Title: Canis lupus CLTC (Clathrin heavy chain)

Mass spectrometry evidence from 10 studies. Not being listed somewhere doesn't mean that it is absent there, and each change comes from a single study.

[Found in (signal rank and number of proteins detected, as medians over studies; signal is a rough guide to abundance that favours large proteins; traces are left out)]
mammary tumor [no. 56 of 2000 (1 study)]
MDCK cells (Canis lupus familiaris with Influenza A virus) [no. 65 of 1300 (1 study)]
SI-6 cells (Canis lupus familiaris with Influenza A virus) [no. 67 of 1300 (1 study)]
endothelial colony-forming cells [no. 330 of 7200 (1 study)]
mammary gland stroma [no. 79 of 160 (1 study)]

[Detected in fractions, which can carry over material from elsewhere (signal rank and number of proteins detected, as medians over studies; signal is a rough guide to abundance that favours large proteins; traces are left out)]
dog uterine stromal cells, extracellular vesicles [no. 71 of 2200 (1 study)]
MDCK cells, extracellular vesicles [no. 62 of 680 (2 studies, 41 to 83)]
cecum, mucus [no. 160 of 2700 (1 study)]
duodenum, mucus [no. 190 of 3300 (1 study)]
distal colon, mucus [no. 200 of 3600 (1 study)]
jejunum, mucus [no. 200 of 3500 (1 study)]
ileum, mucus [no. 190 of 3100 (1 study)]
adipose-derived mesenchymal stem cells, culture medium [no. 83 of 580 (2 studies, 62 to 100)]
proximal colon, mucus [no. 210 of 3200 (1 study)]